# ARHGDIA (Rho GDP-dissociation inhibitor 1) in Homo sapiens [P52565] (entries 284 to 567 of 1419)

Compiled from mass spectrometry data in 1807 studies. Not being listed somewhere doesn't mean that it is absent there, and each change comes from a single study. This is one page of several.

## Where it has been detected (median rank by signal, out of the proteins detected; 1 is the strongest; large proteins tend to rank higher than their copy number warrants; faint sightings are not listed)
upper respiratory tract swabs (Homo sapiens with Severe acute respiratory syndrome coronavirus 2); #120 of 1200 (1 study)
bone marrow mesenchymal stem cells; #230 of 4000 (3 studies, 41 to 550)
JHOC-5 cells; #300 of 6900 (2 studies, 230 to 360)
H441 cells; #310 of 7600 (3 studies, 300 to 1300)
iPSC-derived midbrain progenitor cells; #290 of 6700 (1 study)
peripheral blood mononuclear cells; #280 of 5900 (5 studies, 91 to 640)
frontal lobe; #200 of 3000 (1 study)
N/TERT keratinocytes; #250 of 4700 (1 study)
colon goblet cells; #300 of 6800 (1 study)
iPSC-derived neurons; #300 of 6800 (6 studies, 96 to 940)
SeAx cells; #220 of 3500 (1 study)
JeKo-1 cells; #270 of 5500 (1 study)
iPSC-derived myoblasts; #280 of 5700 (1 study)
dental pulp; #110 of 870 (1 study)
gingival crevicular fluid; #110 of 880 (1 study)
naive B cells; #210 of 3300 (2 studies, 160 to 270)
MRC-5 cells (Homo sapiens with Simian adenovirus Y25 with Severe acute respiratory syndrome coronavirus 2); #280 of 5900 (1 study)
THP-1 cells; #250 of 4400 (19 studies, middle half 140 to 440)
LNCaP AI cells; #300 of 6700 (1 study)
hematopoietic stem cells; #220 of 3500 (1 study)
WI-38 cells; #190 of 2500 (1 study)
macrophages; #220 of 3600 (2 studies, 150 to 300)
mesenchymal stem cells; #260 of 4800 (4 studies, 200 to 820)
NCI-H1650 cells; #220 of 3300 (1 study)
HEK293 cells; #270 of 5300 (54 studies, middle half 170 to 380)
A549 cells (Homo sapiens with Influenza A virus); #320 of 7100 (4 studies, 82 to 1400)
OVCAR-8 cells; #290 of 6000 (3 studies, 280 to 370)
motor cortex; #210 of 3000 (1 study)
umbilical cord blood; #180 of 2200 (1 study)
SIG-M5 cells; #290 of 5800 (1 study)
SEM cells; #340 of 8100 (1 study)
HFFF2 cells; #310 of 6700 (1 study)
pancreatic neuroendocrine neoplasm; #320 of 7000 (1 study)
MDA-MB-231 cells; #250 of 4100 (40 studies, middle half 160 to 350)
meningioma; #130 of 1100 (3 studies, 110 to 470)
fibroblasts (Homo sapiens with human cytomegalovirus); #320 of 6600 (1 study)
SD-1 cells; #300 of 5700 (1 study)
intestinal epithelial cell monolayers; #290 of 5500 (1 study)
tear fluid and conjunctival cells; #130 of 1100 (1 study)
THP-1 cells (Homo sapiens with Mycobacterium marinum); #220 of 3100 (1 study)
menstrual blood-derived mesenchymal stem cells; #140 of 1300 (1 study)
monocyte-derived macrophages; #230 of 3400 (11 studies, middle half 130 to 280)
neutrophils; #220 of 3100 (4 studies, 95 to 320)
platelets; #220 of 3100 (7 studies, 100 to 540)
A549 cells; #310 of 6200 (33 studies, middle half 220 to 450)
peripheral blood leukemia cells; #300 of 5600 (3 studies, 290 to 380)
C3A cells; #230 of 3400 (1 study)
451Lu cells; #250 of 4000 (1 study)
testicular peritubular cells; #200 of 2600 (2 studies)
iPSC-derived dopaminergic neurons; #370 of 8800 (1 study)
THP-1 macrophages; #250 of 4000 (10 studies, middle half 180 to 410)
duodenum; #150 of 1300 (2 studies, 93 to 200)
ovarian tumor; #340 of 7300 (3 studies, 210 to 460)
trophectoderm-like cells; #370 of 8600 (1 study)
jejunal enterocytes; #320 of 6200 (1 study)
Panc-1 cells; #290 of 5300 (7 studies, 130 to 550)
iPSC-derived astrocytes; #330 of 6800 (4 studies, 100 to 1300)
BxPC-3 cells; #230 of 3300 (3 studies, 140 to 230)
RPE1 cells; #220 of 3000 (6 studies, 120 to 580)
vertebral bone marrow; #110 of 760 (1 study)
temporal lobe; #250 of 3800 (1 study)
SGBS preadipocytes; #210 of 2600 (1 study)
lymph node; #180 of 2000 (1 study)
Flp-In T-REx 293 cells; #370 of 8300 (1 study)
podocytes; #210 of 2700 (2 studies, 170 to 250)
low-grade serous ovarian cancer cells; #240 of 3400 (1 study)
293T cells (Homo sapiens with Severe acute respiratory syndrome coronavirus 2); #360 of 7600 (1 study)
HPAC cells; #190 of 2200 (2 studies, 150 to 230)
ileum; #240 of 3500 (1 study)
PL-21 cells; #310 of 5700 (1 study)
C1R cells; #200 of 2200 (1 study)
LS1034 cells; #370 of 7900 (1 study)
EGI-1 cells; #320 of 5800 (1 study)
IGROV1 cells; #300 of 5200 (1 study)
MKN cells; #200 of 2200 (1 study)
NCI-H1975 cells; #310 of 5500 (2 studies, 210 to 410)
cartilage chondrocytes; #230 of 3100 (1 study)
jejunal mucosa; #340 of 6400 (1 study)
seminal vesicle; #180 of 1800 (1 study)
HPB-ALL cells; #240 of 3200 (1 study)
adipose-derived stem cells; #230 of 3100 (1 study)
DAOY cells; #330 of 5900 (2 studies, 270 to 380)
T47D cells; #280 of 4300 (8 studies, middle half 180 to 590)
parietal cortex; #260 of 3700 (1 study)
HFFF2 cells (Homo sapiens with Human betaherpesvirus 5); #350 of 6800 (1 study)
HPDE cells; #220 of 2500 (1 study)
HEK293T cells; #300 of 5100 (48 studies, middle half 240 to 580)
AsPC-1 cells; #240 of 3200 (2 studies, 230 to 260)
HL-60 cells; #290 of 4600 (6 studies, 56 to 580)
LNCaP cells; #310 of 5000 (8 studies, middle half 210 to 400)
HepG2 cells; #340 of 6000 (20 studies, middle half 210 to 530)
PEER cells; #250 of 3400 (1 study)
ocular surface; #170 of 1600 (1 study)
KMS-34 cells; #300 of 4700 (1 study)
ACHN cells; #260 of 3400 (1 study)
OVCAR-3 cells; #380 of 7300 (3 studies, 140 to 870)
kidney tubular epithelial cells; #420 of 9200 (1 study)
OVSAHO cells; #310 of 5000 (1 study)
jejunal enteroids; #360 of 6700 (1 study)
BT40 cells; #300 of 4600 (1 study)
EOL-1 cells; #340 of 5900 (1 study)
gastric cancer cell lines; #380 of 7500 (1 study)
PLB-985 cells; #340 of 5900 (1 study)
Huh7 cells (Homo sapiens with Poliovirus); #190 of 1800 (1 study)
HLE-B3 cells; #300 of 4600 (1 study)
P12-ICHIKAWA cells; #260 of 3300 (1 study)
skin dermal-epidermal junction; #140 of 920 (1 study)
ML-2 cells; #340 of 5800 (1 study)
SKM-1 cells; #350 of 6000 (1 study)
frontal cortex; #270 of 3500 (6 studies, 160 to 520)
aortic smooth muscle cells; #330 of 5300 (1 study)
thyroid gland; #290 of 4000 (3 studies, 150 to 310)
rectal cancer; #290 of 4000 (1 study)
HCC38 cells; #140 of 960 (1 study)
RKO cells; #330 of 5200 (9 studies, middle half 240 to 350)
ABC-1 cells; #260 of 3300 (1 study)
chronic lymphocytic leukemia cells; #280 of 3800 (3 studies, 120 to 380)
epithelial cells; #240 of 2900 (1 study)
SK-N-BE(2) cells (Homo sapiens with Human alphaherpesvirus 3); #340 of 5600 (1 study)
U-937 cells; #320 of 4900 (7 studies, 120 to 1000)
NB4 cells; #320 of 4900 (2 studies, 300 to 350)
OCI cells; #250 of 2900 (1 study)
bone marrow stromal cells; #250 of 2800 (2 studies, 63 to 430)
tear fluid; #230 of 2400 (7 studies, 130 to 290)
luminal progenitor cells; #360 of 5800 (1 study)
786-O cells; #200 of 1900 (2 studies, 200 to 210)
A549-ACE2 cells (Homo sapiens with Severe acute respiratory syndrome coronavirus 2); #350 of 5700 (3 studies, 220 to 430)
lung tumor; #320 of 4700 (5 studies, 45 to 1300)
monocytes (Homo sapiens with Zika virus); #250 of 2800 (1 study)
leukocytes; #140 of 880 (1 study)
DU145 cells; #370 of 6200 (2 studies, 240 to 500)
OE19 cells; #270 of 3200 (1 study)
HPNE cells; #240 of 2600 (2 studies, 180 to 310)
CD34+ bone marrow cells; #300 of 4100 (1 study)
stem cell-derived cardiomyocyte aggregates; #300 of 4000 (1 study)
bone marrow mesenchymal stromal cells; #330 of 4800 (2 studies, 280 to 380)
OMM2.3 cells; #270 of 3300 (1 study)
A673 cells; #370 of 5900 (2 studies, 260 to 470)
urinary bladder; #260 of 3100 (2 studies, 210 to 320)
HCT-15 cells; #370 of 5900 (2 studies, 220 to 520)
CD34+ hematopoietic stem/progenitor cells; #400 of 7000 (1 study)
MDA-MB-436 cells; #200 of 1600 (1 study)
MCF7 cells; #310 of 4100 (38 studies, middle half 190 to 580)
KG-1 cells; #380 of 6000 (1 study)
DLD-1 cells; #320 of 4200 (8 studies, middle half 270 to 360)
occipital cortex; #300 of 3800 (1 study)
SUM159PT cells; #360 of 5600 (6 studies, 170 to 1400)
WM239A cells; #410 of 7200 (1 study)
U2OS cells; #340 of 4800 (20 studies, middle half 160 to 560)
glioblastoma; #290 of 3400 (8 studies, middle half 210 to 330)
bronchoalveolar lavage fluid; #210 of 1800 (5 studies, 150 to 340)
Huh-7 Lunet cells; #260 of 2700 (1 study)
colon submucosa/wall; #270 of 3000 (1 study)
thyroid; #220 of 1900 (3 studies, 180 to 400)
low-grade serous ovarian carcinoma cell lines; #370 of 5500 (1 study)
CFPAC-1 cells; #230 of 2200 (2 studies, 230 to 240)
OECM-1 cells; #410 of 6700 (1 study)
intestine; #240 of 2400 (2 studies, 230 to 250)
infrarenal aorta; #240 of 2300 (1 study)
SUIT-2 cells; #240 of 2300 (2 studies, 230 to 250)
AML cells; #390 of 6000 (3 studies, 270 to 440)
HPAF-II cells; #260 of 2700 (3 studies, 220 to 290)
Huh7 xenograft tumor (Homo sapiens with Mus musculus); #330 of 4400 (1 study)
MIA PaCa-2 cells; #350 of 5000 (12 studies, middle half 270 to 520)
CHLA-266 cells; #260 of 2700 (1 study)
PL45 cells; #250 of 2500 (1 study)
OE33 cells; #340 of 4600 (2 studies, 200 to 480)
ME-1 cells; #380 of 5800 (1 study)
ileal surface epithelium; #160 of 1100 (1 study)
NT2 cells; #390 of 6100 (2 studies, 200 to 580)
midbrain organoids; #330 of 4400 (2 studies, 200 to 460)
subcutaneous adipose tissue; #280 of 3100 (4 studies, 170 to 650)
AC16 cells (Homo sapiens with Severe acute respiratory syndrome coronavirus 2); #340 of 4400 (1 study)
HT-29 cells; #430 of 7100 (6 studies, 170 to 1200)
K562 cells; #390 of 5900 (24 studies, middle half 260 to 610)
gingival crevicular fluid (Homo sapiens with microbial community); #250 of 2500 (1 study)
colorectal tumor; #330 of 4000 (5 studies, 160 to 450)
choroid plexus organoids; #410 of 6300 (1 study)
Expi293F cells; #300 of 3400 (1 study)
Huh7 cells (Homo sapiens with Zika virus); #220 of 1800 (1 study)
white blood cells; #240 of 2100 (2 studies, 160 to 310)
brown adipocytes; #290 of 3100 (1 study)
ChiPS4 cells; #320 of 3900 (1 study)
cultured cancer cells; #480 of 8300 (1 study)
pancreatic β-like cell spheroids; #250 of 2400 (1 study)
sonicate fluid; #230 of 1900 (2 studies, 180 to 280)
cortical neurons; #240 of 2200 (1 study)
293T cells; #390 of 5400 (2 studies, 370 to 410)
prostate; #270 of 2500 (5 studies, 140 to 320)
pancreatic duct-like organoids; #380 of 5200 (2 studies)
liver sinusoidal endothelial cells; #440 of 6800 (1 study)
PC-3 cells; #400 of 5800 (10 studies, middle half 260 to 530)
glioma stem cells; #450 of 7000 (3 studies, 130 to 590)
pancreatic ductal adenocarcinoma xenograft (Homo sapiens with Mus musculus); #280 of 2800 (1 study)
iPSC-derived cardiomyocyte differentiation culture; #350 of 4400 (1 study)
A2780 cells; #420 of 6100 (4 studies, 250 to 530)
pelvis; #400 of 5400 (1 study)
H4 neuroglioma cells; #320 of 3500 (1 study)
lung adenocarcinoma cells; #410 of 5600 (3 studies, 210 to 430)
Huh7 cells; #440 of 6500 (14 studies, middle half 310 to 760)
UT-7 cells; #420 of 5900 (1 study)
A549 cells (Homo sapiens with Simian adenovirus Y25 with Severe acute respiratory syndrome coronavirus 2); #440 of 6400 (1 study)
RS4;11 cells; #420 of 5800 (1 study)
SW480 and SW620 cells; #330 of 3700 (1 study)
lentoid bodies; #510 of 8700 (1 study)
trophoblast stem cells; #390 of 5200 (2 studies, 330 to 460)
PSN1 cells; #520 of 8900 (1 study)
synovial fibroblasts; #350 of 4100 (2 studies, 330 to 370)
KURAMOCHI cells; #390 of 5100 (1 study)
Capan-2 cells; #270 of 2400 (3 studies, 240 to 280)
differentiated neurons; #310 of 3200 (1 study)
A549-ACE2 cells; #420 of 5700 (3 studies, 210 to 420)
bone marrow; #350 of 3800 (2 studies, 80 to 610)
MCF10A cells; #330 of 3400 (11 studies, middle half 180 to 570)
NCH82 cells; #280 of 2600 (1 study)
blood platelets; #240 of 1900 (3 studies, 150 to 300)
RD cells; #490 of 7700 (2 studies, 180 to 810)
pluripotent stem cell-derived neurons; #360 of 4100 (1 study)
bile duct; #290 of 2800 (2 studies, 260 to 330)
colon; #370 of 4300 (9 studies, middle half 230 to 460)
A431/CCKBR cells; #340 of 3500 (1 study)
lens; #170 of 880 (2 studies)
AMO-1 cells; #360 of 3900 (2 studies, 330 to 380)
NB1 cells; #520 of 8300 (2 studies, 100 to 940)
cerebral organoids; #420 of 5400 (9 studies, middle half 340 to 610)
esophageal epithelium; #280 of 2500 (1 study)
THP-1 cells (Homo sapiens with Semliki Forest virus); #400 of 4900 (1 study)
WM989-A6-G3 cells; #97 of 280 (1 study)
tumor pericytes; #430 of 5600 (1 study)
breast milk; #120 of 460 (1 study)
stem cell-derived islets; #400 of 4700 (1 study)
right atrial appendage; #360 of 3900 (1 study)
enteroids; #460 of 6300 (1 study)
ARPE-19 cells; #470 of 6600 (2 studies, 340 to 600)
SQ20B cells; #330 of 3200 (1 study)
Caki-2 cells; #270 of 2100 (2 studies, 200 to 340)
H460 cells; #400 of 4800 (2 studies, 260 to 550)
bladder cancer cell lines; #410 of 4900 (1 study)
breast tumor; #340 of 3200 (9 studies, middle half 220 to 550)
Calu-3 cells (Homo sapiens with Severe acute respiratory syndrome coronavirus 2); #510 of 7400 (4 studies, 260 to 680)
H9 embryonic stem cells; #400 of 4600 (1 study)
Hs 766T cells; #290 of 2400 (2 studies, 270 to 310)
low-density neutrophils; #340 of 3200 (1 study)
Caki-1 cells; #280 of 2200 (3 studies, 190 to 280)
iPSC-derived neural stem cells (Homo sapiens with Dengue virus); #230 of 1500 (1 study)
AGS cells; #430 of 5300 (3 studies, 270 to 450)
hepatic progenitor cells; #350 of 3400 (1 study)
epidermis of skin equivalent; #360 of 3700 (1 study)
fibroblasts; #460 of 5700 (6 studies, 160 to 1300)
lung alveoli; #250 of 1700 (1 study)
lung; #330 of 3100 (11 studies, middle half 210 to 370)
giant cell tumor of bone cells; #510 of 7000 (1 study)
HFF-1 cells (Homo sapiens with Human betaherpesvirus 5); #430 of 5100 (1 study)
OKF6/TERT1 cells; #390 of 4100 (1 study)
DKFZ-BT40 cells; #460 of 5600 (1 study)
MDA-MB-468 cells; #460 of 5600 (5 studies, 220 to 1900)
colorectal adenoma; #440 of 5200 (2 studies)
HEL92.1.7 cells; #470 of 5800 (1 study)
Huh1 cells; #470 of 5900 (2 studies, 190 to 750)
H226 cells; #340 of 3100 (1 study)
SW1463 cells; #570 of 8600 (1 study)
kidney cortex; #420 of 4600 (2 studies, 250 to 590)
small intestine epithelium; #180 of 890 (1 study)
BT-549 cells; #470 of 5900 (4 studies, 200 to 570)
iPSC-derived retinal pigment epithelium; #540 of 7600 (1 study)
skin-derived mast cells; #400 of 4100 (1 study)
premotor cortex; #380 of 3700 (1 study)
pancreatic ductal adenocarcinoma cells; #240 of 1400 (1 study)
92-1 cells; #340 of 2900 (1 study)
VCaP cells; #490 of 6300 (2 studies, 480 to 510)
HK-2 cells (Homo sapiens with Severe acute respiratory syndrome coronavirus 2); #410 of 4300 (1 study)
visceral adipose tissue; #300 of 2300 (3 studies, 160 to 560)
3D intestinal model (Homo sapiens with Entamoeba histolytica); #220 of 1200 (1 study)
pancreatic islets; #430 of 4700 (3 studies, 160 to 540)
RPMI-8226 cells; #440 of 4900 (3 studies, 370 to 790)
22Rv1 cells; #450 of 5100 (9 studies, middle half 360 to 540)
nasal epithelium ALI culture; #410 of 4300 (1 study)
osteosarcoma cells; #530 of 7100 (1 study)
granulosa cells; #400 of 4000 (4 studies, 260 to 750)
Hs 578T cells; #480 of 5600 (2 studies, 220 to 740)
H1792 cells; #340 of 2900 (1 study)
foreskin fibroblasts; #350 of 3000 (3 studies, 200 to 440)
breast; #330 of 2600 (5 studies, 160 to 460)
neural stem cell spheroids; #330 of 2600 (1 study)